Ahy_B03g062761, Carbonic anhydrase in Arachis hypogaea

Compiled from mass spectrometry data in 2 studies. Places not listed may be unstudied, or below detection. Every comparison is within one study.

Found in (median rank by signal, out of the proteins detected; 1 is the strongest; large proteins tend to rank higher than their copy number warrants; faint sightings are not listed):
  seed; #670 of 3100 (1 study)
  gynophore; #1800 of 5700 (1 study)

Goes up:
  gynophores (pegs) of field-grown peanut cultivar Huayu 25; underground pegs (5 days in soil) vs aerial pegs: 1.6x (n=3)